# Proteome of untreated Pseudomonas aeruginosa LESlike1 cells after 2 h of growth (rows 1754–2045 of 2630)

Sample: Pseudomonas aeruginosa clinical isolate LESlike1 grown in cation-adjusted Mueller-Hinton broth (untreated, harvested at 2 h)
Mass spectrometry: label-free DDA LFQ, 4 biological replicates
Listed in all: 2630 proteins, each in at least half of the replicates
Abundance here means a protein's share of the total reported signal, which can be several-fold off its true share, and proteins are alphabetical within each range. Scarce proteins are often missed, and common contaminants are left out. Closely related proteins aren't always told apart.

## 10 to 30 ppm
arcD (Arginine/ornithine antiporter)
argR (HTH-type transcriptional regulator ArgR)
aroQ (Monofunctional chorismate mutase)
aruI (Probable 2-ketoarginine decarboxylase AruI)
cbrA (histidine kinase)
chpB (protein-glutamate methylesterase)
chpC (Probable chemotaxis protein)
cioA (Cyanide insensitive terminal oxidase)
cobH (Precorrin-8X methylmutase)
cobL (Precorrin-6Y C(5,15)-methyltransferase [decarboxylating])
cobQ (Cobyric acid synthase)
cynS (Cyanate hydratase)
dctD (C4-dicarboxylate transport transcriptional regulatory protein DctD)
desA (Delta-9 fatty acid desaturase, DesA)
dsbD1 (Thiol:disulfide interchange protein DsbD 1)
dusA (tRNA-dihydrouridine(20/20a) synthase)
fapF (Functional amyloid transporter FapF)
fiuA (Metal-pseudopaline receptor CntO)
folE1 (GTP cyclohydrolase 1 1)
fptA (Fe(3+)-pyochelin receptor)
fpvB (Second ferric pyoverdine receptor FpvB)
gacA (Response regulator GacA)
gacS (histidine kinase)
gcvP2 (Glycine dehydrogenase (decarboxylating) 2)
gltD (Glutamate synthase small chain)
gltR (Transcriptional regulatory protein GltR)
greB (Transcription elongation factor GreB)
icp (Inhibitor of cysteine peptidase)
ihfB (Integration host factor subunit beta)
lptA (1-acyl-sn-glycerol-3-phosphate acyltransferase)
mcpK (Methyl-accepting chemotaxis protein McpK)
mexI (Probable Resistance-Nodulation-Cell Division (RND) efflux transporter)
mifR (MifR)
mltG (Endolytic murein transglycosylase)
mnmE (tRNA modification GTPase MnmE)
moeB (Molybdopterin-synthase adenylyltransferase)
narK1 (Nitrite extrusion protein 1)
nudC (NAD-capped RNA hydrolase NudC)
orn (Oligoribonuclease)
PA0157 (Probable Resistance-Nodulation-Cell Division (RND) efflux membrane fusion protein)
PA0159 (Probable transcriptional regulator)
PA0344 (G domain-containing protein)
PA0462 (Retropepsin-like aspartic endopeptidase domain-containing protein)
PA0583 (2-amino-4-hydroxy-6-hydroxymethyldihydropteridine diphosphokinase)
PA0625 (Phage tail tape measure protein)
PA0658 (Probable short-chain dehydrogenase)
PA0834 (Phospholipid/glycerol acyltransferase domain-containing protein)
PA0926 (Uncharacterized protein)
PA1035 (Water stress and hypersensitive response domain-containing protein)
PA1039 (UPF0225 protein PA1039)
PA1047 (Probable esterase)
PA1093 (Flagellar protein FlaG)
PA1170 (TerC family protein)
PA1315 (Probable transcriptional regulator)
PA1323 (DUF883 domain-containing protein)
PA1341 (Amino acid ABC transporter membrane protein)
PA1429 (Probable cation-transporting P-type ATPase)
PA1474 (Flagellar hook-length control protein-like C-terminal domain-containing protein)
PA1504 (Probable transcriptional regulator)
PA1576 (Probable 3-hydroxyisobutyrate dehydrogenase)
PA1644 (Flavin reductase like domain-containing protein)
PA1658 (Type VI secretion system contractile sheath large subunit)
PA1673 (Bacteriohemerythrin)
PA1675 (Smr domain-containing protein)
PA1842 (DUF469 domain-containing protein)
PA1961 (Probable transcriptional regulator)
PA2160 (Probable glycosyl hydrolase)
PA2169 (DUF2383 domain-containing protein)
PA2265 (Gluconate dehydrogenase)
PA2379 (Probable oxidoreductase)
PA2433 (Secreted protein)
PA2480 (histidine kinase)
PA2503 (SMI1/KNR4 family protein)
PA2528 (Probable Resistance-Nodulation-Cell Division (RND) efflux membrane fusion protein)
PA2562 (RcnB family protein)
PA2588 (Probable transcriptional regulator)
PA2650 (Methyltransferase type 11 domain-containing protein)
PA2666 (6-carboxy-5,6,7,8-tetrahydropterin synthase)
PA2683 (Probable serine/threonine dehydratase, degradative)
PA2705 (VWA domain-containing protein)
PA2729 (Uncharacterized protein)
PA2864 (DoxX family protein)
PA2927 (Alpha/beta hydrolase)
PA2942 (Probable magnesium chelatase)
PA2972 (7-methyl-GTP pyrophosphatase)
PA3010 (PasA protein)
PA3026 (FAD-binding PCMH-type domain-containing protein)
PA3066 (Isochorismatase-like domain-containing protein)
PA3074 (VWFA domain-containing protein)
PA3199 (YrdC-like domain-containing protein)
PA3211 (Probable permease of ABC transporter)
PA3213 (Mce/MlaD domain-containing protein)
PA3268 (Probable TonB-dependent receptor)
PA3273 (Transcriptional regulator)
PA3460 (Probable acetyltransferase)
PA3575 (Cytochrome b561 bacterial/Ni-hydrogenase domain-containing protein)
PA3676 (Probable Resistance-Nodulation-Cell Division (RND) efflux transporter)
PA3760 (phosphoenolpyruvate--protein phosphotransferase)
PA3762 (NGG1p interacting factor NIF3)
PA3846 (Isochorismatase-like domain-containing protein)
PA3892 (Uncharacterized protein)
PA3896 (Probable 2-hydroxyacid dehydrogenase)
PA3919 (PIN domain-containing protein)
PA3979 (DUF1820 family protein)
PA4035 (FecR protein domain-containing protein)
PA4222 (Probable ATP-binding component of ABC transporter)
PA4320 (Protein-glutamine gamma-glutamyltransferase-like C-terminal domain-containing protein)
PA4381 (Probable two-component response regulator)
PA4455 (Intermembrane phospholipid transport system permease protein MlaE)
PA4491 (DUF2138 domain-containing protein)
PA4498 (Probable metallopeptidase)
PA4578 (DUF3015 domain-containing protein)
PA4582 (Band 7 domain-containing protein)
PA4631 (NAD-dependent epimerase/dehydratase domain-containing protein)
PA4656 (TIGR01777 family protein)
PA4769 (Pyruvate dehydrogenase complex repressor)
PA4794 (N-acetyltransferase domain-containing protein)
PA4840 (SUI1 domain-containing protein)
PA4873 (Probable heat-shock protein)
PA4916 (Nudix hydrolase domain-containing protein)
PA5073 (UPF0158 protein PA5073)
PA5121 (Mechanosensitive ion channel family protein)
PA5233 (Flagellar protein FliL)
PA5236 (Probable aromatic hydrocarbon reductase)
PA5309 (Probable oxidoreductase)
PA5333 (DUF4870 domain-containing protein)
PA5455 (Glycosyltransferase)
PA5459 (Methyltransferase type 11 domain-containing protein)
pabB (aminodeoxychorismate synthase)
pbpA (Peptidoglycan D,D-transpeptidase MrdA)
phuR (Heme/hemoglobin uptake outer membrane receptor PhuR)
pilU (Type IV pilus ATPase PilU)
ppc (Phosphoenolpyruvate carboxylase)
pstS (Phosphate-binding protein PstS)
purN (Phosphoribosylglycinamide formyltransferase)
pvdE (Pyoverdine biosynthesis protein PvdE)
pvdH (L-2,4-diaminobutyrate:2-ketoglutarate 4-aminotransferase, PvdH)
recB (RecBCD enzyme subunit RecB)
rep (ATP-dependent DNA helicase Rep)
rlmJ (Ribosomal RNA large subunit methyltransferase J)
rlmM (Ribosomal RNA large subunit methyltransferase M)
rsmC (Ribosomal RNA small subunit methyltransferase C)
selU (tRNA 2-selenouridine synthase)
slyX (Protein SlyX homolog)
tilS (tRNA(Ile)-lysidine synthase)
tonB3 (TonB3)
trpG (Anthranilate synthase component 2)
truA (tRNA pseudouridine synthase A)
tsaC (Threonylcarbamoyl-AMP synthase)
tse5 (Toxin protein Tse5)
ubiJ (Ubiquinone biosynthesis accessory factor UbiJ)
UPI00006D864A
xcpR (Type II secretion system protein E)
ybeY (Endoribonuclease YbeY)

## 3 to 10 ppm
ambB (AMB antimetabolite synthetase AmbB)
atuR (Repressor of atu genes)
betI (HTH-type transcriptional regulator BetI)
bfiS (histidine kinase)
bphP (Bacteriophytochrome)
clpV1 (AAA+ ATPase ClpV1)
cmoB (tRNA U34 carboxymethyltransferase)
coaX (Type III pantothenate kinase)
cobI (Precorrin-2 C(20)-methyltransferase)
cobT (Nicotinate-nucleotide--dimethylbenzimidazole phosphoribosyltransferase)
corA (Magnesium transport protein CorA)
cpo (Chloroperoxidase)
csrA (Translational regulator CsrA)
dinG (ATP-dependent DNA helicase DinG)
fdnI (Nitrate-inducible formate dehydrogenase, gamma subunit)
flgI (Flagellar P-ring protein)
folK (2-amino-4-hydroxy-6-hydroxymethyldihydropteridine pyrophosphokinase)
glsA (Glutaminase)
gmhB (D-glycero-beta-D-manno-heptose-1,7-bisphosphate 7-phosphatase)
gnuT (Gluconate permease)
hemN (Oxygen-independent coproporphyrinogen III oxidase)
hutF (Formimidoylglutamate deiminase)
kefB (Glutathione-regulated potassium-efflux system protein KefB)
ldhA (D-lactate dehydrogenase (Fermentative))
lgt (Phosphatidylglycerol--prolipoprotein diacylglyceryl transferase)
lpxL (Lipid A biosynthesis acyltransferase)
metR (HTH-type transcriptional regulator MetR)
mexT (Transcriptional regulator MexT)
moaD (Molybdopterin synthase sulfur carrier subunit)
motD (MotD)
murI (Glutamate racemase)
nadD (Probable nicotinate-nucleotide adenylyltransferase)
narG (nitrate reductase (quinone))
nhaB (Na(+)/H(+) antiporter NhaB)
nuoA2 (NADH-quinone oxidoreductase subunit A 2)
nuoN (NADH-quinone oxidoreductase subunit N)
PA0118 (2-hydroxychromene-2-carboxylate isomerase)
PA0122 (Hemolysin)
PA0127 (Water stress and hypersensitive response domain-containing protein)
PA0158 (Probable Resistance-Nodulation-Cell Division (RND) efflux transporter)
PA0285 (cyclic-guanylate-specific phosphodiesterase)
PA0380 (Sulfur carrier protein ThiS)
PA0541 (Cytochrome c)
PA0562 (Probable hydrolase)
PA0656 (Probable HIT family protein)
PA0670 (UmuC domain-containing protein)
PA0853 (Probable oxidoreductase)
PA0859 (DSBA-like thioredoxin domain-containing protein)
PA0881 (MmgE/PrpD family protein)
PA0915 (DUF1456 family protein)
PA0920 (Phosphatidylglycerol lysyltransferase)
PA1036 (Uncharacterized protein)
PA1132 (Uncharacterized protein)
PA1462 (Probable plasmid partitioning protein)
PA1558 (KANL3/Tex30 alpha/beta hydrolase-like domain-containing protein)
PA1648 (Probable oxidoreductase)
PA1697 (Type 3 secretion system ATPase)
PA1733 (Peptidase)
PA1753 (UspA domain-containing protein)
PA1791 (Band 7 domain-containing protein)
PA1881 (Probable oxidoreductase)
PA1913 (Uncharacterized protein)
PA2114 (Probable major facilitator superfamily (MFS) transporter)
PA2161 (DUF2934 domain-containing protein)
PA2533 (Probable sodium:alanine symporter)
PA2609 (Glycosyl transferase family 3 N-terminal domain-containing protein)
PA2679 (Methyltransferase type 11 domain-containing protein)
PA2698 (Probable hydrolase)
PA2725 (Probable chaperone)
PA2872 (CHAD domain-containing protein)
PA2883 (DUF2897 family protein)
PA2895 (Anti-sigma factor SbrR)
PA2911 (Probable TonB-dependent receptor)
PA2974 (Probable hydrolase)
PA3127 (Bleomycin resistance protein)
PA3130 (Acyl-CoA thioesterase)
PA3205 (LTXXQ domain protein)
PA3224 (3-phosphoglycerate kinase)
PA3285 (Probable sigma-70 factor, ECF subfamily)
PA3301 (Serine aminopeptidase S33 domain-containing protein)
PA3312 (Probable 3-hydroxyisobutyrate dehydrogenase)
PA3416 (2-oxoisovalerate dehydrogenase subunit beta)
PA3417 (Pyruvate dehydrogenase E1 component subunit alpha)
PA3426 (Probable enoyl CoA-hydratase/isomerase)
PA3631 (Selenium metabolism membrane protein YedE/FdhT)
PA3690 (P-type Zn(2+) transporter)
PA3717 (Peptidyl-prolyl cis-trans isomerase)
PA3733 (CoA transferase)
PA3754 (Nudix hydrolase domain-containing protein)
PA3758 (Probable N-acetylglucosamine-6-phosphate deacetylase)
PA3844 (GST N-terminal domain-containing protein)
PA3850 (DUF1963 domain-containing protein)
PA3924 (Probable medium-chain acyl-CoA ligase)
PA3958 (Endonuclease/exonuclease/phosphatase domain-containing protein)
PA3978 (Sel1 repeat family protein)
PA4029 (VTT domain-containing protein)
PA4064 (Probable ATP-binding component of ABC transporter)
PA4200 (Metallo-beta-lactamase domain-containing protein)
PA4233 (Probable major facilitator superfamily (MFS) transporter)
PA4399 (Corrinoid adenosyltransferase)
PA4401 (Probable glutathione S-transferase)
PA4475 (CN hydrolase domain-containing protein)
PA4476 (YhdP central domain-containing protein)
PA4489 (Alpha-2-macroglobulin homolog)
PA4579 (Uncharacterized protein)
PA4841 (Uncharacterized Nudix hydrolase PA4841)
PA4948 (tRNA threonylcarbamoyladenosine biosynthesis protein TsaE)
PA5002 (Uncharacterized protein)
PA5003 (GNAT family N-acetyltransferase)
PA5135 (Divergent polysaccharide deacetylase family protein)
PA5251 (Small-conductance mechanosensitive channel)
PA5286 (YjbQ family protein)
PA5484 (histidine kinase)
PA5506 (HTH rpiR-type domain-containing protein)
pchP (Phosphorylcholine phosphatase)
pcrH (Regulatory protein PcrH)
pheC (Cyclohexadienyl dehydratase)
plsB (Glycerol-3-phosphate acyltransferase)
pncB2 (Nicotinate phosphoribosyltransferase 2)
prmC (Release factor glutamine methyltransferase)
pstA (Phosphate transport system permease protein PstA)
queC (7-cyano-7-deazaguanine synthase)
recF (DNA replication and repair protein RecF)
recG (ATP-dependent DNA helicase RecG)
recR (Recombination protein RecR)
rtcB
ruvB (Holliday junction branch migration complex subunit RuvB)
spuH (Putrescine transport system permease protein PotI)
tpbB (Diguanylate cyclase TpbB)
UPI00000BF354
UPI0000F2F1B3
UPI0001545FBE
UPI000188FA6D
UPI000188FA79
vgrG1a (Type VI secretion system spike protein VgrG1a)
vgrG1b (Type VI secretion system spike protein VgrG1b)
xcpY (Type II secretion system protein L)
xerD (Tyrosine recombinase XerD)